== Protein content of young mouse bone marrow-derived macrophages infected with Mycobacterium avium (1 to 428 of 2143) ==

Macrophages were differentiated from the bone marrow of young adult female C57BL/6 mice. They were infected with Mycobacterium avium serotype 4, an environmental non-tuberculous mycobacterium that can survive inside macrophages, and harvested 24 hours later. Whole-cell lysates were measured by label-free mass spectrometry and searched against mouse proteins.

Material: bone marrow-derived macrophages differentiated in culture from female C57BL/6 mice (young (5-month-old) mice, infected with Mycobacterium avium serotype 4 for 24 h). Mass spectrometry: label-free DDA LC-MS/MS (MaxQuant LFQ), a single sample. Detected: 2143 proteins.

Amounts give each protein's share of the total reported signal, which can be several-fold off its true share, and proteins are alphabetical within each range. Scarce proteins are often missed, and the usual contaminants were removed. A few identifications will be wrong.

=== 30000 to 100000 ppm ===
symbol	name
Actb	Actin, cytoplasmic 1

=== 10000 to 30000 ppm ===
gene	description
Eef1a1	Elongation factor 1-alpha 1
Gapdh	Glyceraldehyde-3-phosphate dehydrogenase
Gpnmb	Transmembrane glycoprotein NMB
Hist1h2bp/H2bc12/H2bc4/…	Histone H2B type 1-P
Lgals3	Galectin-3
Lyz2	Lysozyme C-2
Prdx1	Peroxiredoxin-1
Prdx4	Peroxiredoxin-4
Psap	Prosaposin
Vim	Vimentin

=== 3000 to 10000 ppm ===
symbol	protein name
Actbl2	Beta-actin-like protein 2
Akr1a1	Aldo-keto reductase family 1 member A1
Aldoa	Fructose-bisphosphate aldolase A
Anxa5	Annexin A5
Capg	Macrophage-capping protein
Cfl1	Cofilin-1
Cstb	Cystatin-B
Ctsb	Cathepsin B
Ctsd	Cathepsin D
Eno1	Alpha-enolase
H2ac12/Hist1h2an/H2ac4/…	Histone H2A type 1-H
H3c2	Histone H3.2
H4c1	Histone H4
Hspa8	Heat shock cognate 71 kDa protein
Lgals1	Galectin-1
Nme2	Nucleoside diphosphate kinase B
Pgk1	Phosphoglycerate kinase 1
Pkm	Pyruvate kinase PKM
Ppia	Peptidyl-prolyl cis-trans isomerase A
S100a4	Protein S100-A4
S100a6	Protein S100-A6
Tuba1c	Tubulin alpha-1C chain

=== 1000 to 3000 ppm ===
gene	description
Actr2	Actin-related protein 2
Actr3	Actin-related protein 3
Ahnak	AHNAK nucleoprotein
Ahnak2	AHNAK nucleoprotein 2
Aldh2	Aldehyde dehydrogenase, mitochondrial
Alox5ap	Arachidonate 5-lipoxygenase-activating protein
Anpep	Aminopeptidase N
Anxa1	Annexin A1
Anxa2	Annexin A2
Anxa4	Annexin A4
Ap2a1	AP-2 complex subunit alpha-1
Arhgdia	Rho GDP-dissociation inhibitor 1
Arhgdib	Rho GDP-dissociation inhibitor 2
Arpc4	Actin-related protein 2/3 complex subunit 4
Atox1	Copper transport protein ATOX1
Atp5f1a	ATP synthase F(1) complex subunit alpha, mitochondrial
Atp5f1b	ATP synthase F(1) complex catalytic subunit beta, mitochondrial
Atp6v1a	V-type proton ATPase catalytic subunit A
Blvrb	Flavin reductase (NADPH)
Calm3/Calm2/Calm1/…	Calmodulin-3
Calr	Calreticulin
Cap1	Adenylyl cyclase-associated protein 1
Cct2	T-complex protein 1 subunit beta
Cd68	Macrosialin
Cdc42	Cell division control protein 42 homolog
Ckb	Creatine kinase B-type
Clic1	Chloride intracellular channel protein 1
Cltc	Clathrin heavy chain 1
Cndp2	Cytosolic non-specific dipeptidase
Cotl1	Coactosin-like protein
Creg1	Protein CREG1
Cse1l	Exportin-2
Ctss	Cathepsin S
Dbi	Acyl-CoA-binding protein
Eef2	Elongation factor 2
Esd	S-formylglutathione hydrolase
Fabp5	Fatty acid-binding protein 5
Flna	Filamin-A
Gnb2	Guanine nucleotide-binding protein G(I)/G(S)/G(T) subunit beta-2
Gsn	Gelsolin
Gstm1	Glutathione S-transferase Mu 1
H1-2	Histone H1.2
H1-4	Histone H1.4
H1-5	Histone H1.5
Hint1	Adenosine 5'-monophosphoramidase HINT1
Hmox1	Heme oxygenase 1
Hsp90ab1	Heat shock protein HSP 90-beta
Hspa5	Endoplasmic reticulum chaperone BiP
Lamp1	Lysosome-associated membrane glycoprotein 1
Lcp1	Plastin-2
Ldha	L-lactate dehydrogenase A chain
Lipa	Lysosomal acid lipase/cholesteryl ester hydrolase
Mdh2	Malate dehydrogenase, mitochondrial
Mif	Macrophage migration inhibitory factor
Msn	Moesin
Myh9	Myosin-9
Myl6	Myosin light polypeptide 6
Npc2	NPC intracellular cholesterol transporter 2
P4hb	Protein disulfide-isomerase
Pdia3	Protein disulfide-isomerase A3
Pfn1	Profilin-1
Pgam1	Phosphoglycerate mutase 1
Pgd	6-phosphogluconate dehydrogenase, decarboxylating
Prdx2	Peroxiredoxin-2
Rab1a	Ras-related protein Rab-1A
Rab6a/Rab6b	Ras-related protein Rab-6A
Rac2	Ras-related C3 botulinum toxin substrate 2
Rhog	Rho-related GTP-binding protein RhoG
Rnh1	Ribonuclease inhibitor
Rpl13	Large ribosomal subunit protein eL13
Rpl14	Large ribosomal subunit protein eL14
Rpl23a	Large ribosomal subunit protein uL23
Rpl27a	Large ribosomal subunit protein uL15
Rplp0	Large ribosomal subunit protein uL10
Rplp2	Large ribosomal subunit protein P2
Rps27a/Uba52/Ubb/…	Ubiquitin-ribosomal protein eS31 fusion protein
Rpsa	Small ribosomal subunit protein uS2
Serpinb6	Serpin B6
Sh3bgrl3	SH3 domain-binding glutamic acid-rich-like protein 3
Slc25a3	Solute carrier family 25 member 3
Slc25a5	ADP/ATP translocase 2
Smc3	Structural maintenance of chromosomes protein 3
Sod1	Superoxide dismutase [Cu-Zn]
Stam2	Signal transducing adapter molecule 2
Tagln2	Transgelin-2
Taldo1	Transaldolase
Tgm2	Protein-glutamine gamma-glutamyltransferase 2
Tkt	Transketolase
Tmsb10	Thymosin beta-10
Tmsb4x	Thymosin beta-4
Tpi1	Triosephosphate isomerase
Tpm3-rs7	Tropomyosin 3, related sequence 7
Tubb4b/Tubb4a	Tubulin beta-4B chain
Tubb5	Tubulin beta-5 chain
Txn	Thioredoxin
Uchl1	Ubiquitin carboxyl-terminal hydrolase isozyme L1
Vat1	Synaptic vesicle membrane protein VAT-1 homolog
Vdac2	Non-selective voltage-gated ion channel VDAC2
Wdr1	WD repeat-containing protein 1
Ywhag	14-3-3 protein gamma
Ywhah	14-3-3 protein eta
Ywhaz	14-3-3 protein zeta/delta

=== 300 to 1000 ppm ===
symbol	description
Acaa2	3-ketoacyl-CoA thiolase, mitochondrial
Actn1	Alpha-actinin-1
Actn4	Alpha-actinin-4
Akr1b1	Aldo-keto reductase family 1 member B1
Akr1b8	Aldose reductase-related protein 2
Aldh9a1	4-trimethylaminobutyraldehyde dehydrogenase
Anxa3	Annexin A3
Anxa7	Annexin A7
Arf1/Arf3	ADP-ribosylation factor 1
Arl8a	ADP-ribosylation factor-like protein 8A
Arl8b	ADP-ribosylation factor-like protein 8B
Arpc1b	Actin-related protein 2/3 complex subunit 1B
Arpc2	Actin-related protein 2/3 complex subunit 2
Arpc3	Actin-related protein 2/3 complex subunit 3
Arpc5	Actin-related protein 2/3 complex subunit 5
Atp1a1	Sodium/potassium-transporting ATPase subunit alpha-1
Atp5f1c	ATP synthase F(1) complex subunit gamma, mitochondrial
Atp5f1d	ATP synthase F(1) complex subunit delta, mitochondrial
Atp5if1	ATPase inhibitor, mitochondrial
Atp5me	ATP synthase F(0) complex subunit e, mitochondrial
Atp5mf	ATP synthase F(0) complex subunit f, mitochondrial
Atp5pb	ATP synthase peripheral stalk subunit b, mitochondrial
Atp5pd	ATP synthase peripheral stalk subunit d, mitochondrial
Atp5pf	ATP synthase peripheral stalk subunit F6, mitochondrial
Atp5po	ATP synthase peripheral stalk subunit OSCP, mitochondrial
Atp6v0c	V-type proton ATPase 16 kDa proteolipid subunit c
Atp6v0d1	V-type proton ATPase subunit d 1
Atp6v1b2	V-type proton ATPase subunit B, brain isoform
Atp6v1e1	V-type proton ATPase subunit E 1
Atp6v1g1	V-type proton ATPase subunit G 1
Atp6v1h	V-type proton ATPase subunit H
B2m	Beta-2-microglobulin
Basp1	Brain acid soluble protein 1
Bcap31	B-cell receptor-associated protein 31
Brk1	Protein BRICK1
C3	Complement C3
C4b	Complement C4-B
Canx	Calnexin
Capn2	Calpain-2 catalytic subunit
Capza1	F-actin-capping protein subunit alpha-1
Capza2	F-actin-capping protein subunit alpha-2
Capzb	F-actin-capping protein subunit beta
Cat	Catalase
Cct3	T-complex protein 1 subunit gamma
Cct4	T-complex protein 1 subunit delta
Cct6a	T-complex protein 1 subunit zeta
Cd36	Platelet glycoprotein 4
Clta	Clathrin light chain A
Cmpk1	UMP-CMP kinase
Cops4	COP9 signalosome complex subunit 4
Coro1a	Coronin-1A
Coro1c	Coronin-1C
Cox4i1	Cytochrome c oxidase subunit 4 isoform 1, mitochondrial
Cox5a	Cytochrome c oxidase subunit 5A, mitochondrial
Cox5b	Cytochrome c oxidase subunit 5B, mitochondrial
Cox6c	Cytochrome c oxidase subunit 6C
Cox7a2	Cytochrome c oxidase subunit 7A2, mitochondrial
Cs	Citrate synthase, mitochondrial
Csf1	Macrophage colony-stimulating factor 1
Cst3	Cystatin-C
Ctsa	Lysosomal protective protein
Ctsz	Cathepsin Z
Cyb5a	Cytochrome b5
Cyb5r3	NADH-cytochrome b5 reductase 3
Ddx5	Probable ATP-dependent RNA helicase DDX5
Dpysl2	Dihydropyrimidinase-related protein 2
Dync1h1	Cytoplasmic dynein 1 heavy chain 1
Edil3	EGF-like repeat and discoidin I-like domain-containing protein 3
Eef1b	Elongation factor 1-beta
Eef1d	Elongation factor 1-delta
Eef1g	Elongation factor 1-gamma
Efhd2	EF-hand domain-containing protein D2
Ehd1	EH domain-containing protein 1
Eif2s2	Eukaryotic translation initiation factor 2 subunit 2
Eif4a1	Eukaryotic initiation factor 4A-I
Eif5a/Eif5a2	Eukaryotic translation initiation factor 5A-1
Erp29	Endoplasmic reticulum resident protein 29
Esyt1	Extended synaptotagmin-1
Ezr	Ezrin
Fau	Ubiquitin-like FUBI-ribosomal protein eS30 fusion protein
Fcer1g	High affinity immunoglobulin epsilon receptor subunit gamma
Fermt3	Fermitin family homolog 3
Fryl	FRY like transcription coactivator
Fth1	Ferritin heavy chain
G6pdx	Glucose-6-phosphate 1-dehydrogenase X
Gak	Cyclin-G-associated kinase
Gclm	Glutamate--cysteine ligase regulatory subunit
Gdi2	Rab GDP dissociation inhibitor beta
Gltp	Glycolipid transfer protein
Glud1	Glutamate dehydrogenase 1, mitochondrial
Gmfb	Glia maturation factor beta
Gnai2	Guanine nucleotide-binding protein G(i) subunit alpha-2
Gnb1	Guanine nucleotide-binding protein G(I)/G(S)/G(T) subunit beta-1
Gnpda1	Glucosamine-6-phosphate deaminase 1
Gns	N-acetylglucosamine-6-sulfatase
Got2	Aspartate aminotransferase, mitochondrial
Gpi	Glucose-6-phosphate isomerase
Grn	Progranulin
Gsta3	Glutathione S-transferase A3
H1-1	Histone H1.1
H1-3	Histone H1.3
H2-D1/H2-L	H-2 class I histocompatibility antigen, D-B alpha chain
H2ac20/Hist2h2aa1	Histone H2A type 2-C
Hcls1	Hematopoietic lineage cell-specific protein
Hexa	Beta-hexosaminidase subunit alpha
Hexb	Beta-hexosaminidase subunit beta
Hk3	Hexokinase-3
Hmgb1	High mobility group protein B1
Hnrnpa2b1	Heterogeneous nuclear ribonucleoproteins A2/B1
Hnrnpa3	Heterogeneous nuclear ribonucleoprotein A3
Hnrnpab	Heterogeneous nuclear ribonucleoprotein A/B
Hnrnpd	Heterogeneous nuclear ribonucleoprotein D0
Hnrnpk	Heterogeneous nuclear ribonucleoprotein K
Hnrnpu	Heterogeneous nuclear ribonucleoprotein U
Hsd17b12	Very-long-chain 3-oxoacyl-CoA reductase
Hsp90aa1	Heat shock protein HSP 90-alpha
Hsp90b1	Endoplasmin
Hspa4	Heat shock 70 kDa protein 4
Hspa9	Stress-70 protein, mitochondrial
Hspd1	60 kDa heat shock protein, mitochondrial
Hspe1	10 kDa heat shock protein, mitochondrial
Ide	Insulin-degrading enzyme
Idh1	Isocitrate dehydrogenase [NADP] cytoplasmic
Iqgap1	Ras GTPase-activating-like protein IQGAP1
Itgam	Integrin alpha-M
Itgb2	Integrin beta-2
Lamp2	Lysosome-associated membrane glycoprotein 2
Lasp1	LIM and SH3 domain protein 1
Lilrb4a	Leukocyte immunoglobulin-like receptor subfamily B member 4A
Lmna	Prelamin-A/C
Lrrc59	Leucine-rich repeat-containing protein 59
Lsp1	Lymphocyte-specific protein 1
Lyz1	Lysozyme C-1
M6pr	Cation-dependent mannose-6-phosphate receptor
Man2b1	Lysosomal alpha-mannosidase
Mdh1	Malate dehydrogenase, cytoplasmic
Mfge8	Lactadherin
Mpeg1	Macrophage-expressed gene 1 protein
Msr1	Macrophage scavenger receptor types I and II
Mtco2	Cytochrome c oxidase subunit 2
Mtpn	Myotrophin
Mvp	Major vault protein
Myl1/Myl3	Myosin light chain 1/3, skeletal muscle isoform
Myl12a	Myosin, light chain 12A, regulatory, non-sarcomeric
Naca	Nascent polypeptide-associated complex subunit alpha, muscle-specific form
Nbea	Neurobeachin
Nceh1	Neutral cholesterol ester hydrolase 1
Npm1	Nucleophosmin
Ostf1	Osteoclast-stimulating factor 1
Pa2g4	Proliferation-associated protein 2G4
Pabpc1	Polyadenylate-binding protein 1
Park7	Parkinson disease protein 7 homolog
Pcbp1	Poly(rC)-binding protein 1
Pdia6	Protein disulfide-isomerase A6
Pdxk	Pyridoxal kinase
Pebp1	Phosphatidylethanolamine-binding protein 1
Pitpna	Phosphatidylinositol transfer protein alpha isoform
Pld3	5'-3' exonuclease PLD3
Pld4	5'-3' exonuclease PLD4
Plec	Plectin
Pnp	Purine nucleoside phosphorylase
Por	NADPH--cytochrome P450 reductase
Ppib	Peptidyl-prolyl cis-trans isomerase B
Ppp2r1a	Serine/threonine-protein phosphatase 2A 65 kDa regulatory subunit A alpha isoform
Prdx5	Peroxiredoxin-5, mitochondrial
Prdx6	Peroxiredoxin-6
Prg2	Bone marrow proteoglycan
Psma1	Proteasome subunit alpha type-1
Psma3	Proteasome subunit alpha type-3
Psma5	Proteasome subunit alpha type-5
Psma6	Proteasome subunit alpha type-6
Psmb1	Proteasome subunit beta type-1
Psmb6	Proteasome subunit beta type-6
Psmd2	26S proteasome non-ATPase regulatory subunit 2
Ptges3	Prostaglandin E synthase 3
Ptma	Prothymosin alpha
Ptpn6	Tyrosine-protein phosphatase non-receptor type 6
Rab10	Ras-related protein Rab-10
Rab11b/Rab11a	Ras-related protein Rab-11B
Rab14	Ras-related protein Rab-14
Rab1b	Ras-related protein Rab-1B
Rab5c	Ras-related protein Rab-5C
Rab7a	Ras-related protein Rab-7a
Rac1/Rac3	Ras-related C3 botulinum toxin substrate 1
Rack1	Small ribosomal subunit protein RACK1
Ran	GTP-binding nuclear protein Ran
Ranbp1	Ran-specific GTPase-activating protein
Rap1b	Ras-related protein Rap-1b
Rbm3	RNA-binding protein 3
Rhoa/Rhoc	Transforming protein RhoA
Rpl10/Rpl10l	Large ribosomal subunit protein uL16
Rpl10a	Large ribosomal subunit protein uL1
Rpl11	Large ribosomal subunit protein uL5
Rpl12	Large ribosomal subunit protein uL11
Rpl13a	Large ribosomal subunit protein uL13
Rpl15	Large ribosomal subunit protein eL15
Rpl18	Large ribosomal subunit protein eL18
Rpl19	Large ribosomal subunit protein eL19
Rpl21	Large ribosomal subunit protein eL21
Rpl22	Large ribosomal subunit protein eL22
Rpl23	Large ribosomal subunit protein uL14
Rpl24	Large ribosomal subunit protein eL24
Rpl26	Large ribosomal subunit protein uL24
Rpl27	Large ribosomal subunit protein eL27
Rpl28	Large ribosomal subunit protein eL28
Rpl29	Large ribosomal subunit protein eL29
Rpl3	Large ribosomal subunit protein uL3
Rpl30	Large ribosomal subunit protein eL30
Rpl31	Large ribosomal subunit protein eL31
Rpl32	Large ribosomal subunit protein eL32
Rpl34	Large ribosomal subunit protein eL34
Rpl35	Large ribosomal subunit protein uL29
Rpl36	Large ribosomal subunit protein eL36
Rpl36a	Large ribosomal subunit protein eL42
Rpl38	Large ribosomal subunit protein eL38
Rpl4	Large ribosomal subunit protein uL4
Rpl5	Large ribosomal subunit protein uL18
Rpl6	Large ribosomal subunit protein eL6
Rpl7	Large ribosomal subunit protein uL30
Rpl7a	Large ribosomal subunit protein eL8
Rpl8	Large ribosomal subunit protein uL2
Rpl9	Large ribosomal subunit protein uL6
Rplp1	Large ribosomal subunit protein P1
Rpn1	Dolichyl-diphosphooligosaccharide--protein glycosyltransferase subunit 1
Rpn2	Dolichyl-diphosphooligosaccharide--protein glycosyltransferase subunit 2
Rps10	Small ribosomal subunit protein eS10
Rps11	Small ribosomal subunit protein uS17
Rps12	Small ribosomal subunit protein eS12
Rps13	Small ribosomal subunit protein uS15
Rps14	Small ribosomal subunit protein uS11
Rps15	Small ribosomal subunit protein uS19
Rps15a	Small ribosomal subunit protein uS8
Rps16	Small ribosomal subunit protein uS9
Rps17	Small ribosomal subunit protein eS17
Rps18	Small ribosomal subunit protein uS13
Rps19	Small ribosomal subunit protein eS19
Rps2	Small ribosomal subunit protein uS5
Rps20	Small ribosomal subunit protein uS10
Rps21	Small ribosomal subunit protein eS21
Rps23	Small ribosomal subunit protein uS12
Rps24	Small ribosomal subunit protein eS24
Rps25	Small ribosomal subunit protein eS25
Rps26	Small ribosomal subunit protein eS26
Rps27	Small ribosomal subunit protein eS27
Rps28	Small ribosomal subunit protein eS28
Rps3	Small ribosomal subunit protein uS3
Rps3a	Small ribosomal subunit protein eS1
Rps4x	Small ribosomal subunit protein eS4
Rps5	Small ribosomal subunit protein uS7
Rps6	Small ribosomal subunit protein eS6
Rps7	Small ribosomal subunit protein eS7
Rps8	Small ribosomal subunit protein eS8
Rps9	Small ribosomal subunit protein uS4
Rrbp1	Ribosome-binding protein 1
Rtn3	Reticulon-3
Rtn4	Reticulon-4
S100a10	Protein S100-A10
S100a11	Protein S100-A11
Scpep1	Retinoid-inducible serine carboxypeptidase
Serbp1	SERPINE1 mRNA-binding protein 1
Set	Protein SET
Sfpq	Splicing factor, proline- and glutamine-rich
Sgpl1	Sphingosine-1-phosphate lyase 1
Snx2	Sorting nexin-2
Snx3	Sorting nexin-3
Snx5	Sorting nexin-5
Sod2	Superoxide dismutase [Mn], mitochondrial
Sqstm1	Sequestosome-1
Stom	Stomatin
Syk	Tyrosine-protein kinase SYK
Tln1	Talin-1
Tmed10	Transmembrane emp24 domain-containing protein 10
Tpm3	Tropomyosin 3, gamma
Tpm4	Tropomyosin alpha-4 chain
Tpp1	Tripeptidyl-peptidase 1
Tpt1	Translationally-controlled tumor protein
Trim28	Transcription intermediary factor 1-beta
Tspan14	Tetraspanin-14
Tuba1b	Tubulin alpha-1B chain
Txndc17	Thioredoxin domain-containing protein 17
Uap1l1	UDP-N-acetylhexosamine pyrophosphorylase-like protein 1
Uba1	Ubiquitin-like modifier-activating enzyme 1
Ube2d2/Ube2d3/Ube2d1/…	Ubiquitin-conjugating enzyme E2 D2
Ube2l3	Ubiquitin-conjugating enzyme E2 L3
Ube2n	Ubiquitin-conjugating enzyme E2 N
Ugt1a7	UDP-glucuronosyltransferase 1A7
Vcp	Transitional endoplasmic reticulum ATPase
Vdac1	Non-selective voltage-gated ion channel VDAC1
Vwa5a	von Willebrand factor A domain-containing protein 5A
Ybx1	Y-box-binding protein 1
Ywhab	14-3-3 protein beta/alpha
Ywhae	14-3-3 protein epsilon
Ywhaq	14-3-3 protein theta

The top of the list is dominated by cytoskeletal, glycolytic and lysosomal proteins, including cathepsins D, B and S, galectin-3, prosaposin and lysozyme C-2, as expected for phagocytic macrophages. V-ATPase subunits that acidify phagosomes are also detected. Only host proteins are reported, so bacterial proteins are not represented. The replicates are repeated injections of the same sample rather than cells from separate mice.